# RRAS2 (Uncharacterized protein), Sus scrofa [A0A287A328]

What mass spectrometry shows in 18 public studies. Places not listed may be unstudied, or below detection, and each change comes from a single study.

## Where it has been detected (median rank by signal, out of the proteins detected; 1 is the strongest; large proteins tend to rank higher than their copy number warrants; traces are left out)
- glomerulus  rank 130 of 1400 (1 study)
- ileum  rank 380 of 3300 (1 study)
- IPEC-J2 cells (Sus scrofa with Salmonella enterica)  rank 350 of 2100 (1 study)
- pancreatic ductal organoids  rank 1100 of 8300 (1 study)
- IPEC-J2 cells  rank 580 of 2000 (1 study)
- duodenum  rank 830 of 3500 (1 study)
- proximal colon  rank 830 of 3500 (1 study)
- jejunum  rank 930 of 3500 (1 study)
- kidney  rank 940 of 3300 (1 study)
- stomach pylorus  rank 950 of 3000 (1 study)
- heart left ventricle  rank 1000 of 3500 (1 study)
- distal colon  rank 1000 of 3200 (1 study)
- cecum  rank 1100 of 3500 (1 study)
- anterior pituitary cells  rank 1600 of 6400 (1 study)
- stomach fundus  rank 1300 of 2400 (1 study)
- lung  rank 1900 of 4600 (1 study)
- heart  rank 1400 of 2400 (1 study)
- caudate nucleus  rank 2100 of 5100 (1 study)
- granulosa cells  rank 1700 of 3100 (1 study)
- pancreas  rank 3100 of 6500 (2 studies, 2400 to 3800)
- endometrium  rank 2900 of 5100 (1 study)
- cerebral cortex  rank 2900 of 4600 (1 study)
- lung  rank 3700 of 6100 (1 study)
- liver  rank 3700 of 5600 (1 study)

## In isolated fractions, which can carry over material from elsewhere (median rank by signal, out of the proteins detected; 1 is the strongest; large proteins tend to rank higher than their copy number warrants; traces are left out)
- gastric parietal cells, tubulovesicles  rank 150 of 2400 (1 study)
- gastric parietal cells, stimulation-associated vesicles  rank 190 of 2400 (1 study)

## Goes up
- backfat of Ningxiang barrow pigs | 240 days vs 60 days of age | 1.4× (n=3)